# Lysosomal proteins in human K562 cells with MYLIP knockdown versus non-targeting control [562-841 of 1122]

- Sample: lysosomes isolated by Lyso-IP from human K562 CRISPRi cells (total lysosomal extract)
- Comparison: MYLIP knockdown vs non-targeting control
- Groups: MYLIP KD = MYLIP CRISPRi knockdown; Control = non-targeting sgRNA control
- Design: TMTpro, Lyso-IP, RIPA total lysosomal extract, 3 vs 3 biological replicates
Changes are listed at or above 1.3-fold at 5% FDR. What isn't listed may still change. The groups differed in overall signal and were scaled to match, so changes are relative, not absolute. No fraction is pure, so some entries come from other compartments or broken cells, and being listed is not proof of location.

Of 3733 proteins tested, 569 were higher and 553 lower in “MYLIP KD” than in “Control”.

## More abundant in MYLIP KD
- GNAS, Guanine nucleotide-binding protein G(s) subunit alpha isoforms XLas | 1.5-fold, 3/3 agree
- ABHD17A, Alpha/beta hydrolase domain-containing protein 17A | 1.5-fold, 3/3 agree
- TMEM104, Transmembrane protein 104 | 1.5-fold, 3/3 agree
- CD47, Leukocyte surface antigen CD47 | 1.5-fold, 3/3 agree
- NEU3, Sialidase-3 | 1.5-fold, 3/3 agree
- SLC12A7, Solute carrier family 12 member 7 | 1.5-fold, 3/3 agree
- CORO1B, Coronin-1B | 1.5-fold, 3/3 agree
- FYN, Tyrosine-protein kinase Fyn | 1.5-fold, 3/3 agree
- CAPN7, Calpain-7 | 1.5-fold, 3/3 agree
- FSCN1, Fascin | 1.5-fold, 3/3 agree
- WDR7, WD repeat-containing protein 7 | 1.5-fold, 3/3 agree
- PSEN1, Presenilin-1 | 1.5-fold, 3/3 agree
- RALA, Ras-related protein Ral-A | 1.5-fold, 3/3 agree
- EPHB4, Ephrin type-B receptor 4 | 1.5-fold, 3/3 agree
- TSPAN6, Tetraspanin-6 | 1.5-fold, 3/3 agree
- NEFH, Neurofilament heavy polypeptide | 1.5-fold, 3/3 agree
- RHOBTB3, Rho-related BTB domain-containing protein 3 | 1.5-fold, 3/3 agree
- SPPL2B, Signal peptide peptidase-like 2B | 1.5-fold, 3/3 agree
- GOLGA7B, Golgin subfamily A member 7B | 1.5-fold, 3/3 agree
- IDUA, Alpha-L-iduronidase | 1.5-fold, 3/3 agree
- GLB1, Beta-galactosidase | 1.5-fold, 3/3 agree
- SH2D3C, SH2 domain-containing protein 3C | 1.5-fold, 3/3 agree
- MFSD8, Major facilitator superfamily domain-containing protein 8 | 1.5-fold, 3/3 agree
- PPP1R18, Phostensin | 1.5-fold, 3/3 agree
- IL2RG, Cytokine receptor common subunit gamma | 1.5-fold, 3/3 agree
- ARHGAP22, Rho GTPase-activating protein 22 | 1.5-fold, 3/3 agree
- LEPR, Leptin receptor | 1.5-fold, 3/3 agree
- IQGAP1, Ras GTPase-activating-like protein IQGAP1 | 1.5-fold, 3/3 agree
- JAG2, Protein jagged-2 | 1.5-fold, 3/3 agree
- RAB3D, Ras-related protein Rab-3D | 1.5-fold, 3/3 agree
- CD53, Leukocyte surface antigen CD53 | 1.5-fold, 3/3 agree
- SPNS1, Protein spinster homolog 1 | 1.5-fold, 3/3 agree
- SLC7A11, Cystine/glutamate transporter | 1.5-fold, 3/3 agree
- ABCC5, ATP-binding cassette sub-family C member 5 | 1.5-fold, 3/3 agree
- ASAH1, Acid ceramidase | 1.5-fold, 3/3 agree
- NCSTN, Nicastrin | 1.5-fold, 3/3 agree
- GNB2, Guanine nucleotide-binding protein G(I)/G(S)/G(T) subunit beta-2 | 1.5-fold, 3/3 agree
- NAGLU, Alpha-N-acetylglucosaminidase | 1.5-fold, 3/3 agree
- CTBS, Di-N-acetylchitobiase | 1.5-fold, 3/3 agree
- BMPR2, Bone morphogenetic protein receptor type-2 | 1.5-fold, 3/3 agree
- RAB13, Ras-related protein Rab-13 | 1.5-fold, 3/3 agree
- VAT1, Synaptic vesicle membrane protein VAT-1 homolog | 1.5-fold, 3/3 agree
- STX7, Syntaxin-7 | 1.5-fold, 3/3 agree
- RP9, Retinitis pigmentosa 9 protein | 1.5-fold, 3/3 agree
- CHMP6, Charged multivesicular body protein 6 | 1.5-fold, 3/3 agree
- ABCD4, Lysosomal cobalamin transporter ABCD4 | 1.5-fold, 3/3 agree
- SPPL2A, Signal peptide peptidase-like 2A | 1.5-fold, 3/3 agree
- VPS13C, Intermembrane lipid transfer protein VPS13C | 1.5-fold, 3/3 agree
- TYK2, Non-receptor tyrosine-protein kinase TYK2 | 1.5-fold, 3/3 agree
- AKR1C1, Aldo-keto reductase family 1 member C1 | 1.5-fold, 3/3 agree
- CORO2A, Coronin-2A | 1.5-fold, 3/3 agree
- RAP1BL, Ras-related protein Rap-1b-like protein | 1.5-fold, 3/3 agree
- SH3GLB1, Endophilin-B1 | 1.5-fold, 3/3 agree
- GNA13, Guanine nucleotide-binding protein subunit alpha-13 | 1.5-fold, 3/3 agree
- MARCHF8, E3 ubiquitin-protein ligase MARCHF8 | 1.5-fold, 3/3 agree
- FAM234A, Protein FAM234A | 1.5-fold, 3/3 agree
- TBCB, Tubulin-folding cofactor B | 1.5-fold, 3/3 agree
- PPT1, Palmitoyl-protein thioesterase 1 | 1.5-fold, 3/3 agree
- DCAF13, DDB1- and CUL4-associated factor 13 | 1.5-fold, 3/3 agree
- ANTXR2, Anthrax toxin receptor 2 | 1.5-fold, 3/3 agree
- TBC1D24, TBC1 domain family member 24 | 1.5-fold, 3/3 agree
- SLC19A1, Reduced folate transporter | 1.5-fold, 3/3 agree
- HEXA, Beta-hexosaminidase subunit alpha | 1.5-fold, 3/3 agree
- FBXL20, F-box/LRR-repeat protein 20 | 1.5-fold, 3/3 agree
- PSEN2, Presenilin-2 | 1.5-fold, 3/3 agree
- STX12, Syntaxin-12 | 1.5-fold, 3/3 agree
- AGA, N(4)-(beta-N-acetylglucosaminyl)-L-asparaginase | 1.5-fold, 3/3 agree
- SLC38A7, Sodium-coupled neutral amino acid transporter 7 | 1.5-fold, 3/3 agree
- PAQR3, Progestin and adipoQ receptor family member 3 | 1.5-fold, 3/3 agree
- ATP1A4, Sodium/potassium-transporting ATPase subunit alpha-4 | 1.5-fold, 3/3 agree
- GGA2, ADP-ribosylation factor-binding protein GGA2 | 1.5-fold, 3/3 agree
- WASF2, Actin-binding protein WASF2 | 1.5-fold, 3/3 agree
- ATRN, Attractin | 1.5-fold, 3/3 agree
- SLC38A1, Sodium-coupled neutral amino acid symporter 1 | 1.5-fold, 3/3 agree
- MFSD14B, Hippocampus abundant transcript-like protein 1 | 1.5-fold, 3/3 agree
- CC2D1B, Coiled-coil and C2 domain-containing protein 1B | 1.5-fold, 3/3 agree
- SVIP, Small VCP/p97-interacting protein | 1.5-fold, 3/3 agree
- PANX1, Pannexin-1 | 1.5-fold, 3/3 agree
- ADCY3, Adenylate cyclase type 3 | 1.5-fold, 3/3 agree
- SLC2A14, Solute carrier family 2, facilitated glucose transporter member 14 | 1.5-fold, 3/3 agree
- RRAS, Ras-related protein R-Ras | 1.5-fold, 3/3 agree
- ORAI2, Protein orai-2 | 1.5-fold, 3/3 agree
- ARSB, Arylsulfatase B | 1.5-fold, 3/3 agree
- VAMP4, Vesicle-associated membrane protein 4 | 1.5-fold, 3/3 agree
- CYFIP1, Cytoplasmic FMR1-interacting protein 1 | 1.5-fold, 3/3 agree
- CYBRD1, Plasma membrane ascorbate-dependent reductase CYBRD1 | 1.5-fold, 3/3 agree
- NDRG3, Protein NDRG3 | 1.5-fold, 3/3 agree
- ZDHHC2, Palmitoyltransferase ZDHHC2 | 1.5-fold, 3/3 agree
- STARD3NL, STARD3 N-terminal-like protein | 1.5-fold, 3/3 agree
- SLC45A4, Solute carrier family 45 member 4 | 1.5-fold, 3/3 agree
- TMSB10, Thymosin beta-10 | 1.5-fold, 3/3 agree
- STOM, Stomatin | 1.5-fold, 3/3 agree
- AP3M1, AP-3 complex subunit mu-1 | 1.5-fold, 3/3 agree
- HOMER1, Homer protein homolog 1 | 1.5-fold, 3/3 agree
- RFFL, E3 ubiquitin-protein ligase rififylin | 1.5-fold, 3/3 agree
- TMEM44, Transmembrane protein 44 | 1.5-fold, 3/3 agree
- ORAI1, Calcium release-activated calcium channel protein 1 | 1.5-fold, 3/3 agree
- FGFR1, Fibroblast growth factor receptor 1 | 1.5-fold, 3/3 agree
- CSNK1G2, Casein kinase I isoform gamma-2 | 1.4-fold, 3/3 agree
- RAB6C, Ras-related protein Rab-6C | 1.4-fold, 3/3 agree
- CHIC1, Cysteine-rich hydrophobic domain-containing protein 1 | 1.4-fold, 3/3 agree
- KALRN, Kalirin | 1.4-fold, 3/3 agree
- FLNB, Filamin-B | 1.4-fold, 3/3 agree
- PINX1, PIN2/TERF1-interacting telomerase inhibitor 1 | 1.4-fold, 3/3 agree
- SLC2A13, Proton myo-inositol cotransporter | 1.4-fold, 3/3 agree
- GAA, Lysosomal alpha-glucosidase | 1.4-fold, 3/3 agree
- RNF13, E3 ubiquitin-protein ligase RNF13 | 1.4-fold, 3/3 agree
- RPS10P5, Putative ribosomal protein eS10-like | 1.4-fold, 3/3 agree
- HDHD5, Haloacid dehalogenase-like hydrolase domain-containing 5 | 1.4-fold, 3/3 agree
- TMEM123, Porimin | 1.4-fold, 3/3 agree
- ITCH, E3 ubiquitin-protein ligase Itchy homolog | 1.4-fold, 3/3 agree
- RAB43, Ras-related protein Rab-43 | 1.4-fold, 3/3 agree
- SLC2A3, Solute carrier family 2, facilitated glucose transporter member 3 | 1.4-fold, 3/3 agree
- LYN, Tyrosine-protein kinase Lyn | 1.4-fold, 3/3 agree
- VASP, Vasodilator-stimulated phosphoprotein | 1.4-fold, 3/3 agree
- RAB20, Ras-related protein Rab-20 | 1.4-fold, 3/3 agree
- CYB561, Transmembrane ascorbate-dependent reductase CYB561 | 1.4-fold, 3/3 agree
- CLCN7, H(+)/Cl(-) exchange transporter 7 | 1.4-fold, 3/3 agree
- SLC22A5, Organic cation/carnitine transporter 2 | 1.4-fold, 3/3 agree
- DOCK2, Dedicator of cytokinesis protein 2 | 1.4-fold, 3/3 agree
- RAP1A, Ras-related protein Rap-1A | 1.4-fold, 3/3 agree
- SH3GL1, Endophilin-A2 | 1.4-fold, 3/3 agree
- MYL6, Myosin light polypeptide 6 | 1.4-fold, 3/3 agree
- LASP1, LIM and SH3 domain protein 1 | 1.4-fold, 3/3 agree
- ABI1, Abl interactor 1 | 1.4-fold, 3/3 agree
- BAG5, BAG family molecular chaperone regulator 5 | 1.4-fold, 3/3 agree
- OSTM1, Osteopetrosis-associated transmembrane protein 1 | 1.4-fold, 3/3 agree
- FCHO2, F-BAR domain only protein 2 | 1.4-fold, 3/3 agree
- SNX3, Sorting nexin-3 | 1.4-fold, 3/3 agree
- AHNAK, Neuroblast differentiation-associated protein AHNAK | 1.4-fold, 3/3 agree
- SLC39A3, Zinc transporter ZIP3 | 1.4-fold, 3/3 agree
- MGRN1, E3 ubiquitin-protein ligase MGRN1 | 1.4-fold, 3/3 agree
- CLCN5, H(+)/Cl(-) exchange transporter 5 | 1.4-fold, 3/3 agree
- DOK1, Docking protein 1 | 1.4-fold, 3/3 agree
- IFNGR2, Interferon gamma receptor 2 | 1.4-fold, 3/3 agree
- AP1S2, AP-1 complex subunit sigma-2 | 1.4-fold, 3/3 agree
- RRP36, Ribosomal RNA processing protein 36 homolog | 1.4-fold, 3/3 agree
- VTI1B, Vesicle transport through interaction with t-SNAREs homolog 1B | 1.4-fold, 3/3 agree
- RAP1B, Ras-related protein Rap-1b | 1.4-fold, 3/3 agree
- NEDD4L, E3 ubiquitin-protein ligase NEDD4-like | 1.4-fold, 3/3 agree

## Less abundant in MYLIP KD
- NCBP1, Nuclear cap-binding protein subunit 1 | 1.4-fold, 3/3 agree
- COX5B, Cytochrome c oxidase subunit 5B, mitochondrial | 1.4-fold, 3/3 agree
- FADS3, Fatty acid desaturase 3 | 1.4-fold, 3/3 agree
- RANBP2, E3 SUMO-protein ligase RanBP2 | 1.4-fold, 3/3 agree
- DHX30, ATP-dependent RNA helicase DHX30 | 1.4-fold, 3/3 agree
- GOT2, Aspartate aminotransferase, mitochondrial | 1.4-fold, 3/3 agree
- PCK2, Phosphoenolpyruvate carboxykinase [GTP], mitochondrial | 1.4-fold, 3/3 agree
- NUP160, Nuclear pore complex protein Nup160 | 1.4-fold, 3/3 agree
- ATP5F1B, ATP synthase F(1) complex subunit beta, mitochondrial | 1.4-fold, 3/3 agree
- ATP5F1A, ATP synthase F(1) complex subunit alpha, mitochondrial | 1.4-fold, 3/3 agree
- MRPL47, Large ribosomal subunit protein uL29m | 1.4-fold, 3/3 agree
- OXA1L, Mitochondrial inner membrane protein OXA1L | 1.4-fold, 3/3 agree
- TXN2, Thioredoxin, mitochondrial | 1.4-fold, 3/3 agree
- ATAD1, Outer mitochondrial transmembrane helix translocase | 1.4-fold, 3/3 agree
- DDX23, Probable ATP-dependent RNA helicase DDX23 | 1.4-fold, 3/3 agree
- MAIP1, m-AAA protease-interacting protein 1, mitochondrial | 1.4-fold, 3/3 agree
- HDAC2, Histone deacetylase 2 | 1.4-fold, 3/3 agree
- ANKRD20A12P, Putative ankyrin repeat domain-containing protein 20A12 pseudogene | 1.4-fold, 3/3 agree
- SLC25A3, Solute carrier family 25 member 3 | 1.4-fold, 3/3 agree
- SUPT5H, Transcription elongation factor SPT5 | 1.4-fold, 3/3 agree
- DLD, Dihydrolipoyl dehydrogenase, mitochondrial | 1.4-fold, 3/3 agree
- PABPN1, Polyadenylate-binding protein 2 | 1.4-fold, 3/3 agree
- MT-CO2, Cytochrome c oxidase subunit 2 | 1.4-fold, 3/3 agree
- INCENP, Inner centromere protein | 1.4-fold, 3/3 agree
- PTCD1, Pentatricopeptide repeat-containing protein 1, mitochondrial | 1.4-fold, 3/3 agree
- EBNA1BP2, Probable rRNA-processing protein EBP2 | 1.4-fold, 3/3 agree
- ATP5IF1, ATPase inhibitor, mitochondrial | 1.4-fold, 3/3 agree
- SNRPF, Small nuclear ribonucleoprotein F | 1.4-fold, 3/3 agree
- NUP54, Nucleoporin p54 | 1.4-fold, 3/3 agree
- NUP50, Nuclear pore complex protein Nup50 | 1.4-fold, 3/3 agree
- MTCH2, Mitochondrial carrier homolog 2 | 1.4-fold, 3/3 agree
- FECH, Ferrochelatase, mitochondrial | 1.4-fold, 3/3 agree
- MRPS15, Small ribosomal subunit protein uS15m | 1.4-fold, 3/3 agree
- NDUFV1, NADH dehydrogenase [ubiquinone] flavoprotein 1, mitochondrial | 1.4-fold, 3/3 agree
- ACOT9, Acyl-coenzyme A thioesterase 9, mitochondrial | 1.4-fold, 3/3 agree
- GCDH, Glutaryl-CoA dehydrogenase, mitochondrial | 1.4-fold, 3/3 agree
- SF3B3, Splicing factor 3B subunit 3 | 1.4-fold, 3/3 agree
- SLC25A4, ADP/ATP translocase 1 | 1.4-fold, 3/3 agree
- PTCD3, Small ribosomal subunit protein mS39 | 1.4-fold, 3/3 agree
- QRSL1, Glutamyl-tRNA(Gln) amidotransferase subunit A, mitochondrial | 1.4-fold, 3/3 agree
- SUCLA2, Succinate--CoA ligase [ADP-forming] subunit beta, mitochondrial | 1.4-fold, 3/3 agree
- ALYREF, THO complex subunit 4 | 1.4-fold, 3/3 agree
- SNRPD2, Small nuclear ribonucleoprotein Sm D2 | 1.4-fold, 3/3 agree
- FAM136A, Protein FAM136A | 1.4-fold, 3/3 agree
- UQCRH, Cytochrome b-c1 complex subunit 6, mitochondrial | 1.4-fold, 3/3 agree
- TRMT10C, tRNA methyltransferase 10 homolog C | 1.4-fold, 3/3 agree
- TBRG4, FAST kinase domain-containing protein 4 | 1.4-fold, 3/3 agree
- HNRNPM, Heterogeneous nuclear ribonucleoprotein M | 1.4-fold, 3/3 agree
- DDX46, Probable ATP-dependent RNA helicase DDX46 | 1.4-fold, 3/3 agree
- PNPT1, Polyribonucleotide nucleotidyltransferase 1, mitochondrial | 1.4-fold, 3/3 agree
- SF3B6, Splicing factor 3B subunit 6 | 1.4-fold, 3/3 agree
- MTIF2, Translation initiation factor IF-2, mitochondrial | 1.4-fold, 3/3 agree
- COX15, Heme A synthase COX15 | 1.4-fold, 3/3 agree
- GRPEL2, GrpE protein homolog 2, mitochondrial | 1.4-fold, 3/3 agree
- LETM1, Mitochondrial proton/calcium exchanger protein | 1.4-fold, 3/3 agree
- TIMM10, Mitochondrial import inner membrane translocase subunit Tim10 | 1.4-fold, 3/3 agree
- U2AF1, Splicing factor U2AF 35 kDa subunit | 1.4-fold, 3/3 agree
- MRPL21, Large ribosomal subunit protein bL21m | 1.4-fold, 3/3 agree
- ALDH1B1, Aldehyde dehydrogenase X, mitochondrial | 1.4-fold, 3/3 agree
- SNRPD1, Small nuclear ribonucleoprotein Sm D1 | 1.4-fold, 3/3 agree
- NDUFA13, NADH dehydrogenase [ubiquinone] 1 alpha subcomplex subunit 13 | 1.4-fold, 3/3 agree
- POLR2B, DNA-directed RNA polymerase II subunit RPB2 | 1.4-fold, 3/3 agree
- OCIAD1, OCIA domain-containing protein 1 | 1.4-fold, 3/3 agree
- ATAD3B, ATPase family AAA domain-containing protein 3B | 1.4-fold, 3/3 agree
- MTHFD1L, Monofunctional C1-tetrahydrofolate synthase, mitochondrial | 1.4-fold, 3/3 agree
- NUP155, Nuclear pore complex protein Nup155 | 1.4-fold, 3/3 agree
- COA4, Cytochrome c oxidase assembly factor 4 homolog, mitochondrial | 1.4-fold, 3/3 agree
- AGK, Acylglycerol kinase, mitochondrial | 1.4-fold, 3/3 agree
- ATP5F1C, ATP synthase F(1) complex subunit gamma, mitochondrial | 1.4-fold, 3/3 agree
- CYCS, Cytochrome c | 1.4-fold, 3/3 agree
- CHCHD3, MICOS complex subunit MIC19 | 1.4-fold, 3/3 agree
- HSD17B10, 3-hydroxyacyl-CoA dehydrogenase type-2 | 1.4-fold, 3/3 agree
- ATP5PO, ATP synthase peripheral stalk subunit OSCP, mitochondrial | 1.4-fold, 3/3 agree
- SURF1, Surfeit locus protein 1 | 1.4-fold, 3/3 agree
- SNRPE, Small nuclear ribonucleoprotein E | 1.4-fold, 3/3 agree
- NUP85, Nuclear pore complex protein Nup85 | 1.4-fold, 3/3 agree
- MIPEP, Mitochondrial intermediate peptidase | 1.4-fold, 3/3 agree
- GRPEL1, GrpE protein homolog 1, mitochondrial | 1.4-fold, 3/3 agree
- CLPX, ATP-dependent clpX-like chaperone, mitochondrial | 1.4-fold, 3/3 agree
- MDH2, Malate dehydrogenase, mitochondrial | 1.4-fold, 3/3 agree
- TRAP1, Heat shock protein 75 kDa, mitochondrial | 1.4-fold, 3/3 agree
- CHCHD4, Mitochondrial intermembrane space import and assembly protein 40 | 1.4-fold, 3/3 agree
- AIFM1, Apoptosis-inducing factor 1, mitochondrial | 1.4-fold, 3/3 agree
- NUP107, Nuclear pore complex protein Nup107 | 1.4-fold, 3/3 agree
- RNPS1, RNA-binding protein with serine-rich domain 1 | 1.4-fold, 3/3 agree
- ACO2, Aconitate hydratase, mitochondrial | 1.4-fold, 3/3 agree
- NNT, NAD(P) transhydrogenase, mitochondrial | 1.4-fold, 3/3 agree
- SMU1, WD40 repeat-containing protein SMU1 | 1.4-fold, 3/3 agree
- UQCRC1, Cytochrome b-c1 complex subunit 1, mitochondrial | 1.4-fold, 3/3 agree
- NDUFA12, NADH dehydrogenase [ubiquinone] 1 alpha subcomplex subunit 12 | 1.4-fold, 3/3 agree
- DYNC1H1, Cytoplasmic dynein 1 heavy chain 1 | 1.4-fold, 3/3 agree
- PTBP1, Polypyrimidine tract-binding protein 1 | 1.4-fold, 3/3 agree
- SNU13, NHP2-like protein 1 | 1.4-fold, 3/3 agree
- NDUFS3, NADH dehydrogenase [ubiquinone] iron-sulfur protein 3, mitochondrial | 1.4-fold, 3/3 agree
- TOR1AIP1, Torsin-1A-interacting protein 1 | 1.4-fold, 3/3 agree
- NDUFC2, NADH dehydrogenase [ubiquinone] 1 subunit C2 | 1.4-fold, 3/3 agree
- ACAT1, Acetyl-CoA acetyltransferase, mitochondrial | 1.4-fold, 3/3 agree
- SAMM50, Sorting and assembly machinery component 50 homolog | 1.4-fold, 3/3 agree
- FASN, Fatty acid synthase | 1.4-fold, 3/3 agree
- COG6, Conserved oligomeric Golgi complex subunit 6 | 1.4-fold, 3/3 agree
- GFM1, Elongation factor G, mitochondrial | 1.4-fold, 3/3 agree
- MTREX, Exosome RNA helicase MTR4 | 1.4-fold, 3/3 agree
- IMMT, MICOS complex subunit MIC60 | 1.4-fold, 3/3 agree
- SLC25A11, Mitochondrial 2-oxoglutarate/malate carrier protein | 1.4-fold, 3/3 agree
- LRPPRC, Leucine-rich PPR motif-containing protein, mitochondrial | 1.4-fold, 3/3 agree
- IDH2, Isocitrate dehydrogenase [NADP], mitochondrial | 1.4-fold, 3/3 agree
- UQCRFS1P1, Putative cytochrome b-c1 complex subunit Rieske-like protein 1 | 1.4-fold, 3/3 agree
- ECH1, Delta(3,5)-Delta(2,4)-dienoyl-CoA isomerase, mitochondrial | 1.4-fold, 3/3 agree
- NDUFB8, NADH dehydrogenase [ubiquinone] 1 beta subcomplex subunit 8, mitochondrial | 1.4-fold, 3/3 agree
- MRPS17, Small ribosomal subunit protein uS17m | 1.4-fold, 3/3 agree
- CENPF, Centromere protein F | 1.4-fold, 3/3 agree
- FUBP1, Far upstream element-binding protein 1 | 1.4-fold, 3/3 agree
- NUFIP2, FMR1-interacting protein NUFIP2 | 1.4-fold, 3/3 agree
- MTX1, Metaxin-1 | 1.4-fold, 3/3 agree
- ATP5PD, ATP synthase peripheral stalk subunit d, mitochondrial | 1.4-fold, 3/3 agree
- NADK2, NAD kinase 2, mitochondrial | 1.4-fold, 3/3 agree
- COX4I1, Cytochrome c oxidase subunit 4 isoform 1, mitochondrial | 1.4-fold, 3/3 agree
- MFAP1, Microfibrillar-associated protein 1 | 1.4-fold, 3/3 agree
- MRPS26, Small ribosomal subunit protein mS26 | 1.4-fold, 3/3 agree
- SLC25A5, ADP/ATP translocase 2 | 1.4-fold, 3/3 agree
- PUF60, Poly(U)-binding-splicing factor PUF60 | 1.4-fold, 3/3 agree
- GPD2, Glycerol-3-phosphate dehydrogenase, mitochondrial | 1.4-fold, 3/3 agree
- TOMM70, Mitochondrial import receptor subunit TOM70 | 1.4-fold, 3/3 agree
- MRPL41, Large ribosomal subunit protein mL41 | 1.4-fold, 3/3 agree
- SARS2, Serine--tRNA ligase, mitochondrial | 1.4-fold, 3/3 agree
- ACLY, ATP-citrate synthase | 1.4-fold, 3/3 agree
- NUP93, Nuclear pore complex protein Nup93 | 1.4-fold, 3/3 agree
- SLC25A21, Mitochondrial 2-oxodicarboxylate carrier | 1.4-fold, 3/3 agree
- SPTB, Spectrin beta chain, erythrocytic | 1.4-fold, 3/3 agree
- MRPS28, Small ribosomal subunit protein bS1m | 1.4-fold, 3/3 agree
- MRPL15, Large ribosomal subunit protein uL15m | 1.4-fold, 3/3 agree
- NIPSNAP3B, Protein NipSnap homolog 3B | 1.4-fold, 3/3 agree
- MRPL4, Large ribosomal subunit protein uL4m | 1.4-fold, 3/3 agree
- KHSRP, Far upstream element-binding protein 2 | 1.4-fold, 3/3 agree
- NDUFS2, NADH dehydrogenase [ubiquinone] iron-sulfur protein 2, mitochondrial | 1.4-fold, 3/3 agree
- MRPS18A, Large ribosomal subunit protein mL66 | 1.4-fold, 3/3 agree
- NDUFV2, NADH dehydrogenase [ubiquinone] flavoprotein 2, mitochondrial | 1.4-fold, 3/3 agree
- SUCLG2, Succinate--CoA ligase [GDP-forming] subunit beta, mitochondrial | 1.4-fold, 3/3 agree
- OXNAD1, Oxidoreductase NAD-binding domain-containing protein 1 | 1.4-fold, 3/3 agree
- MRPS31, Small ribosomal subunit protein mS31 | 1.4-fold, 3/3 agree